## Pseudomonas putida yafJ (Amidotransferase)

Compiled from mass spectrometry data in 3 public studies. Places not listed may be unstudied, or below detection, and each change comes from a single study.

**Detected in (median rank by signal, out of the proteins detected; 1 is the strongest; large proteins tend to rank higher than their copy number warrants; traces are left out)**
- cultured cells — no. 1500 of 3200 (2 studies, 1400 to 1700)

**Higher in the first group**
- p-coumarate added to D-alanine and L-malate vs D-alanine and L-malate alone — engineered Pseudomonas putida KT2440 strain grown in M9 minimal medium — 3.1× (n=3)

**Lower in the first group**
- 50 uM PQQ vs DMSO, start-phase culture — Pseudomonas putida KT2440 cells — 1.6× (n=4)